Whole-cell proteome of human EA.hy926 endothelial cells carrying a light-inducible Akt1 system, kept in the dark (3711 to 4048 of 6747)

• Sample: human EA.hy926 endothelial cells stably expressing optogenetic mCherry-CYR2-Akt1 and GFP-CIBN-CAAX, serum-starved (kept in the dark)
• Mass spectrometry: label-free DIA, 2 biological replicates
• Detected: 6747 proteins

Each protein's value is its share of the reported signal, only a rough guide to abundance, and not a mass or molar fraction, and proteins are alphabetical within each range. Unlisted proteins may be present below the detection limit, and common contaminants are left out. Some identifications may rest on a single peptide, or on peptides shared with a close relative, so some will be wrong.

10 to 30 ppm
Gene name	Name
AAGAB	Alpha- and gamma-adaptin-binding protein p34
AAK1	AP2-associated protein kinase 1
ABHD11	sn-1-specific diacylglycerol lipase ABHD11
ACAD11	Acyl-CoA dehydrogenase family member 11
ACTR5	Actin-related protein 5
ADAM15	Disintegrin and metalloproteinase domain-containing protein 15
ADCYAP1	Pituitary adenylate cyclase-activating polypeptide
ADIRF	Adipogenesis regulatory factor
AGO2	Protein argonaute-2
AJUBA	LIM domain-containing protein ajuba
ALG13	UDP-N-acetylglucosamine transferase subunit ALG13
ANAPC1	Anaphase-promoting complex subunit 1
APOO	MICOS complex subunit MIC26
APPL2	DCC-interacting protein 13-beta
ARAP1	Arf-GAP with Rho-GAP domain, ANK repeat and PH domain-containing protein 1
ARID1B	AT-rich interactive domain-containing protein 1B
ARL6IP4	ADP-ribosylation factor-like protein 6-interacting protein 4
ARMC1	Armadillo repeat-containing protein 1
ARMC8	Armadillo repeat-containing protein 8
ARPIN	Arpin
ASB15	Ankyrin repeat and SOCS box protein 15
ASL	Argininosuccinate lyase
ASMTL	Probable bifunctional dTTP/UTP pyrophosphatase/methyltransferase protein
ATF1	Cyclic AMP-dependent transcription factor ATF-1
ATG16L1	Autophagy-related protein 16-1
ATPAF2	ATP synthase mitochondrial F1 complex assembly factor 2
ATXN2	Ataxin-2
AVEN	Cell death regulator Aven
BAIAP2	BAR/IMD domain-containing adapter protein 2
BCAR3	Breast cancer anti-estrogen resistance protein 3
BCL2L13	Bcl-2-like protein 13
BCL9L	B-cell CLL/lymphoma 9-like protein
BIRC6	Dual E2 ubiquitin-conjugating enzyme/E3 ubiquitin-protein ligase BIRC6
BMI1	Polycomb complex protein BMI-1
BNIP2	BCL2/adenovirus E1B 19 kDa protein-interacting protein 2
BOD1	Biorientation of chromosomes in cell division protein 1
BORCS8	BLOC-1-related complex subunit 8
BPTF	Nucleosome-remodeling factor subunit BPTF
BTAF1	TATA-binding protein-associated factor 172
CAB39	Calcium-binding protein 39
CAPN5	Calpain-5
CASP7	Caspase-7
CCNH	Cyclin-H
CD55	Complement decay-accelerating factor
CDIPT	CDP-diacylglycerol--inositol 3-phosphatidyltransferase
CDK17	Cyclin-dependent kinase 17
CDKN1A	Cyclin-dependent kinase inhibitor 1
CEP290	Centrosomal protein of 290 kDa
CHAC2	Glutathione-specific gamma-glutamylcyclotransferase 2
CHAMP1	Chromosome alignment-maintaining phosphoprotein 1
CHCHD1	Small ribosomal subunit protein mS37
CHD1L	Chromodomain-helicase-DNA-binding protein 1-like
CHD8	Chromodomain-helicase-DNA-binding protein 8
CHURC1	Protein Churchill
CIAO3	Cytosolic iron-sulfur assembly component 3
CNPY3	Protein canopy homolog 3
CNRIP1	CB1 cannabinoid receptor-interacting protein 1
COL18A1	Collagen alpha-1(XVIII) chain
COL4A5	Collagen alpha-5(IV) chain
COMMD2	COMM domain-containing protein 2
COMMD6	COMM domain-containing protein 6
COQ4	Ubiquinone biosynthesis protein COQ4 homolog, mitochondrial
COX17	Cytochrome c oxidase copper chaperone
CRLF3	Cytokine receptor-like factor 3
CUL4A	Cullin-4A
CWC22	Pre-mRNA-splicing factor CWC22 homolog
CWC27	Spliceosome-associated protein CWC27 homolog
CYFIP2	Cytoplasmic FMR1-interacting protein 2
DAP	Death-associated protein 1
DCAF13	DDB1- and CUL4-associated factor 13
DCAF16	DDB1- and CUL4-associated factor 16
DDX20	Probable ATP-dependent RNA helicase DDX20
DDX51	ATP-dependent RNA helicase DDX51
DDX52	Probable ATP-dependent RNA helicase DDX52
DOCK1	Dedicator of cytokinesis protein 1
DOCK2	Dedicator of cytokinesis protein 2
DPH5	Diphthine methyl ester synthase
EDC3	Enhancer of mRNA-decapping protein 3
EEFSEC	Selenocysteine-specific elongation factor
EFNB1	Ephrin-B1
EIF2B3	Translation initiation factor eIF2B subunit gamma
ELOVL1	Very long chain fatty acid elongase 1
EMC3	ER membrane protein complex subunit 3
EOGT	EGF domain-specific O-linked N-acetylglucosamine transferase
EP400	E1A-binding protein p400
EPHB4	Ephrin type-B receptor 4
ERF	ETS domain-containing transcription factor ERF
ERGIC1	Endoplasmic reticulum-Golgi intermediate compartment protein 1
ERGIC2	Endoplasmic reticulum-Golgi intermediate compartment protein 2
FADD	FAS-associated death domain protein
FADS1	Acyl-CoA (8-3)-desaturase
FBXO3	F-box only protein 3
FN1	Fibronectin
FN3KRP	Ketosamine-3-kinase
FNDC3B	Fibronectin type III domain-containing protein 3B
FOCAD	Focadhesin
FRMD4A	FERM domain-containing protein 4A
FSD1	Fibronectin type III and SPRY domain-containing protein 1
FSTL1	Follistatin-related protein 1
GALNS	N-acetylgalactosamine-6-sulfatase
GBP1	Guanylate-binding protein 1
GGA3	ADP-ribosylation factor-binding protein GGA3
GID8	Glucose-induced degradation protein 8 homolog
GINS3	DNA replication complex GINS protein PSF3
GLMP	Glycosylated lysosomal membrane protein
GNAQ	Guanine nucleotide-binding protein G(q) subunit alpha
GNE	Bifunctional UDP-N-acetylglucosamine 2-epimerase/N-acetylmannosamine kinase
GOLGA1	Golgin subfamily A member 1
GOLGA5	Golgin subfamily A member 5
GON7	EKC/KEOPS complex subunit GON7
GPAA1	GPI-anchor transamidase component GPAA1
GRM1	Metabotropic glutamate receptor 1
GTF2E1	General transcription factor IIE subunit 1
GTF2H2/GTF2H2C	General transcription factor IIH subunit 2
HDDC3	Guanosine-3',5'-bis(diphosphate) 3'-pyrophosphohydrolase MESH1
HLA-C	HLA class I histocompatibility antigen, C alpha chain
HOMER3	Homer protein homolog 3
HSPB8	Heat shock protein beta-8
HTRA2	Serine protease HTRA2, mitochondrial
ICAM1	Intercellular adhesion molecule 1
ID1	DNA-binding protein inhibitor ID-1
IGBP1	Immunoglobulin-binding protein 1
IMUP	Immortalization up-regulated protein
INCENP	Inner centromere protein
INTS11	Integrator complex subunit 11
INTS14	Integrator complex subunit 14
INTS5	Integrator complex subunit 5
ISG20	Interferon-stimulated gene 20 kDa protein
ITPR2	Inositol 1,4,5-trisphosphate-gated calcium channel ITPR2
ITSN2	Intersectin-2
JAGN1	Protein jagunal homolog 1
KIF2C	Kinesin-like protein KIF2C
KIF3A	Kinesin-like protein KIF3A
KNSTRN	Small kinetochore-associated protein
KTI12	Protein KTI12 homolog
LAGE3	EKC/KEOPS complex subunit LAGE3
LAMA5	Laminin subunit alpha-5
LDLR	Low-density lipoprotein receptor
LEMD2	LEM domain-containing protein 2
LGALS3BP	Galectin-3-binding protein
LPCAT1	Lysophosphatidylcholine acyltransferase 1
LPXN	Leupaxin
LRRC8A	Volume-regulated anion channel subunit LRRC8A
LRSAM1	E3 ubiquitin-protein ligase LRSAM1
LSM1	U6 snRNA-associated Sm-like protein LSm1
MAD1L1	Mitotic spindle assembly checkpoint protein MAD1
MAP2K3	Dual specificity mitogen-activated protein kinase kinase 3
MAP4K4	Mitogen-activated protein kinase kinase kinase kinase 4
MCAT	Malonyl-CoA-acyl carrier protein transacylase, mitochondrial
MDC1	Mediator of DNA damage checkpoint protein 1
MED25	Mediator of RNA polymerase II transcription subunit 25
MED27	Mediator of RNA polymerase II transcription subunit 27
MFN2	Mitofusin-2
MFSD1	Lysosomal dipeptide transporter MFSD1
MGAT1	Alpha-1,3-mannosyl-glycoprotein 2-beta-N-acetylglucosaminyltransferase
MGME1	Mitochondrial genome maintenance exonuclease 1
MIA3	Transport and Golgi organization protein 1 homolog
MIER1	Mesoderm induction early response protein 1
MPP1	55 kDa erythrocyte membrane protein
MRPL32	Large ribosomal subunit protein bL32m
MRPL55	Large ribosomal subunit protein mL55
MT-ND3	NADH-ubiquinone oxidoreductase chain 3
MT-ND5	NADH-ubiquinone oxidoreductase chain 5
MZT2B	Mitotic-spindle organizing protein 2B
NAA30	N-alpha-acetyltransferase 30
NABP2	SOSS complex subunit B1
NAPRT	Nicotinate phosphoribosyltransferase
NCDN	Neurochondrin
NDC80	Kinetochore protein NDC80 homolog
NECTIN2	Nectin-2
NEDD4L	E3 ubiquitin-protein ligase NEDD4-like
NOA1	Nitric oxide-associated protein 1
NPEPL1	Probable aminopeptidase NPEPL1
NRP1	Neuropilin-1
NUF2	Kinetochore protein Nuf2
NUP188	Nucleoporin NUP188
OGFOD1	Prolyl 3-hydroxylase OGFOD1
ORC3	Origin recognition complex subunit 3
ORC5	Origin recognition complex subunit 5
OS9	Protein OS-9
OSBPL9	Oxysterol-binding protein-related protein 9
P3H4	Endoplasmic reticulum protein SC65
PC	Pyruvate carboxylase, mitochondrial
PDCL3	Phosducin-like protein 3
PDF	Peptide deformylase, mitochondrial
PDS5B	Sister chromatid cohesion protein PDS5 homolog B
PDSS2	All trans-polyprenyl-diphosphate synthase PDSS2
PEAK1	Inactive tyrosine-protein kinase PEAK1
PEX5	Peroxisomal targeting signal 1 receptor
PFN3	Profilin-3
PHF14	PHD finger protein 14
PHF23	PHD finger protein 23
PHKB	Phosphorylase b kinase regulatory subunit beta
PIK3C3	Phosphatidylinositol 3-kinase catalytic subunit type 3
PLA2G15	Lysosomal phospholipase A and acyltransferase
PLCB1	1-phosphatidylinositol 4,5-bisphosphate phosphodiesterase beta-1
PLEKHA1	Pleckstrin homology domain-containing family A member 1
PLEKHF1	Pleckstrin homology domain-containing family F member 1
PLPP1	Phospholipid phosphatase 1
PLS1	Plastin-1
POLE4	DNA polymerase epsilon subunit 4
POLR1D	DNA-directed RNA polymerases I and III subunit RPAC2
POLR1F	DNA-directed RNA polymerase I subunit RPA43
POLR2D	DNA-directed RNA polymerase II subunit RPB4
POLR3C	DNA-directed RNA polymerase III subunit RPC3
POLR3F	DNA-directed RNA polymerase III subunit RPC6
PPP1R9B	Neurabin-2
PPP2R5D	Serine/threonine-protein phosphatase 2A 56 kDa regulatory subunit delta isoform
PRC1	Protein regulator of cytokinesis 1
PREX1	Phosphatidylinositol 3,4,5-trisphosphate-dependent Rac exchanger 1 protein
PRIM2	DNA primase large subunit
PRKAG1	5'-AMP-activated protein kinase subunit gamma-1
PRKCI	Protein kinase C iota type
PRKD1	Serine/threonine-protein kinase D1
PRP4K	Serine/threonine-protein kinase PRP4 homolog
PRXL2C	Peroxiredoxin-like 2C
PTPRB	Receptor-type tyrosine-protein phosphatase beta
PURB	Transcriptional regulator protein Pur-beta
PUS7L	Pseudouridylate synthase PUS7L
Q6ZSR9	Uncharacterized protein FLJ45252
RAB12	Ras-related protein Rab-12
RAB33B	Ras-related protein Rab-33B
RAB9A	Ras-related protein Rab-9A
RABEP1	Rab GTPase-binding effector protein 1
RABL3	Rab-like protein 3
RBCK1	RanBP-type and C3HC4-type zinc finger-containing protein 1
RBM33	RNA-binding protein 33
RFC1	Replication factor C subunit 1
RFTN1	Raftlin
RFX1	MHC class II regulatory factor RFX1
RHOT1	Mitochondrial Rho GTPase 1
RING1	E3 ubiquitin-protein ligase RING1
RIOK1	Serine/threonine-protein kinase RIO1
RMDN1	Regulator of microtubule dynamics protein 1
RNF7	RING-box protein 2
RNGTT	mRNA-capping enzyme
RPP25L	Ribonuclease P protein subunit p25-like protein
RPP38	Ribonuclease P protein subunit p38
RPRD2	Regulation of nuclear pre-mRNA domain-containing protein 2
RPS6KA5	Ribosomal protein S6 kinase alpha-5
RRAS2	Ras-related protein R-Ras2
RSF1	Remodeling and spacing factor 1
RTN4IP1	NAD(P)H oxidoreductase RTN4IP1, mitochondrial
RUFY1	RUN and FYVE domain-containing protein 1
RWDD4	RWD domain-containing protein 4
S1PR1	Sphingosine 1-phosphate receptor 1
SASH1	SAM and SH3 domain-containing protein 1
SBNO1	Protein strawberry notch homolog 1
SELENOT	Thioredoxin reductase-like selenoprotein T
SERPINB2	Plasminogen activator inhibitor 2
SGPP1	Sphingosine-1-phosphate phosphatase 1
SH3BP4	SH3 domain-binding protein 4
SIGMAR1	Sigma non-opioid intracellular receptor 1
SIPA1	Signal-induced proliferation-associated protein 1
SIRT5	NAD-dependent protein deacylase sirtuin-5, mitochondrial
SLAIN2	SLAIN motif-containing protein 2
SLC39A11	Zinc transporter ZIP11
SMARCD1	SWI/SNF-related matrix-associated actin-dependent regulator of chromatin subfamily D member 1
SMG6	Telomerase-binding protein EST1A
SMG9	Nonsense-mediated mRNA decay factor SMG9
SMIM20	Small integral membrane protein 20
SNF8	Vacuolar-sorting protein SNF8
SPAST	Spastin
SPC24	Kinetochore protein Spc24
SPINDOC	Spindlin interactor and repressor of chromatin-binding protein
SRGAP2	SLIT-ROBO Rho GTPase-activating protein 2
SSNA1	Microtubule nucleation factor SSNA1
STK10	Serine/threonine-protein kinase 10
STMN2	Stathmin-2
STRIP1	Striatin-interacting protein 1
STRN	Striatin
STX4	Syntaxin-4
STX5	Syntaxin-5
STX6	Syntaxin-6
SUOX	Sulfite oxidase, mitochondrial
SVIL	Supervillin
SYS1	Protein SYS1 homolog
SYTL4	Synaptotagmin-like protein 4
TACC3	Transforming acidic coiled-coil-containing protein 3
TARBP2	RISC-loading complex subunit TARBP2
TARS2	Threonine--tRNA ligase, mitochondrial
TCEAL3	Transcription elongation factor A protein-like 3
TCEAL9	Transcription elongation factor A protein-like 9
TDP1	Tyrosyl-DNA phosphodiesterase 1
TEDC2	Tubulin epsilon and delta complex protein 2
TGFBR2	TGF-beta receptor type-2
THEM6	Protein THEM6
THG1L	Probable tRNA(His) guanylyltransferase
TIMM17B	Mitochondrial import inner membrane translocase subunit Tim17-B
TIMMDC1	Complex I assembly factor TIMMDC1, mitochondrial
TMEM11	Transmembrane protein 11, mitochondrial
TMEM245	Transmembrane protein 245
TMEM97	Sigma intracellular receptor 2
TMF1	TATA element modulatory factor
TOX4	TOX high mobility group box family member 4
TPMT	Thiopurine S-methyltransferase
TRAF6	TNF receptor-associated factor 6
TRAPPC1	Trafficking protein particle complex subunit 1
TRAPPC2L	Trafficking protein particle complex subunit 2-like protein
TRAPPC4	Trafficking protein particle complex subunit 4
TRAPPC5	Trafficking protein particle complex subunit 5
TRIM5	Tripartite motif-containing protein 5
TRIM56	E3 ubiquitin-protein ligase TRIM56
TSC2	Tuberin
TSC22D4	TSC22 domain family protein 4
TSEN54	tRNA-splicing endonuclease subunit Sen54
TSPAN13/TSPAN31	Tetraspanin-13
TTC27	Tetratricopeptide repeat protein 27
TUBGCP3	Gamma-tubulin complex component 3
TXN2	Thioredoxin, mitochondrial
UBAP2	Ubiquitin-associated protein 2
UBE2R2	Ubiquitin-conjugating enzyme E2 R2
UBP1	Upstream-binding protein 1
UBR5	E3 ubiquitin-protein ligase UBR5
UHRF2	E3 ubiquitin-protein ligase UHRF2
URI1	Unconventional prefoldin RPB5 interactor 1
USP24	Ubiquitin carboxyl-terminal hydrolase 24
USP25	Ubiquitin carboxyl-terminal hydrolase 25
VGLL4	Transcription cofactor vestigial-like protein 4
VIPAS39	Spermatogenesis-defective protein 39 homolog
VPS18	Vacuolar protein sorting-associated protein 18 homolog
VPS35L	VPS35 endosomal protein-sorting factor-like
WASHC2A	WASH complex subunit 2A
WDR4	tRNA (guanine-N(7)-)-methyltransferase non-catalytic subunit WDR4
WDR83	WD repeat domain-containing protein 83
WIPI2	WD repeat domain phosphoinositide-interacting protein 2
WRNIP1	ATPase WRNIP1
YBEY	Endoribonuclease YbeY
YIF1B	Protein YIF1B
YIPF4	Protein YIPF4
ZFYVE1	Zinc finger FYVE domain-containing protein 1
ZNF618	Zinc finger protein 618
ZNF638	Zinc finger protein 638
ZNF706	Zinc finger protein 706
ZNF730	Putative zinc finger protein 730
ZNF787	Zinc finger protein 787
ZNFX1	NFX1-type zinc finger-containing protein 1
ZNHIT2	Zinc finger HIT domain-containing protein 2